## MTRF1L release factor glutamine methyltransferase (HEMK1), Homo sapiens

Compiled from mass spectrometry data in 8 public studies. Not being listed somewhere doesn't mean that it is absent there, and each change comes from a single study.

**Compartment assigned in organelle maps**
  mitochondrion	NCI-H2009 cells

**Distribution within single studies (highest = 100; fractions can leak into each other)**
  HCC1937 cells 100, HCC70 cells 56, SK-BR-3 cells 49, HCC1954 cells 47, down to HCC1187 cells 32
  HCC1937 cells 100, MDA-MB-453 cells 58, HCC2157 cells 54, MDA-MB-231 cells 50, down to SUM185PE cells 38
  MN-60 cells 100, DND-41 cells 89, MOLT-14 cells 77, MOLT-4 cells 72, down to NALL-1 cells 33

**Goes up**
  ITM2B knockdown vs control [migrasomes purified from human 786-O renal carcinoma cells]: 1.6× (n=3)
  replicative senescent vs proliferative [total lysate of human IMR90 lung fibroblasts]: 3.6× (n=4)
  hydrogen peroxide (2 h, lysed 24 h later) vs untreated [proliferative early-passage human IMR90 lung fibroblasts]: 1.7× (n=3)
  day 4 of differentiation vs day 0 iPSCs [human Ff-I01 iPSCs differentiated into hepatocyte-like cells in 2D culture]: 2.1× (n=2)
  day 7 of differentiation vs day 0 iPSCs [human Ff-I01 iPSCs differentiated into hepatocyte-like cells in 2D culture]: 2.1× (n=3)
  day 11 of differentiation vs day 0 iPSCs [human Ff-I01 iPSCs differentiated into hepatocyte-like cells in 2D culture]: 2.5× (n=3)
  day 13 of differentiation vs day 0 iPSCs [human Ff-I01 iPSCs differentiated into hepatocyte-like cells in 2D culture]: 2.6× (n=3); this study has 2 more such comparisons

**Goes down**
  DMAG-17 (3 days) vs untreated [proliferative early-passage human IMR90 lung fibroblasts]: quantified only in untreated (n=3)
  JNJ-64619178 plus indisulam (96 h) vs DMSO [human PSN1 pancreatic cancer cells]: 1.9× (n=8)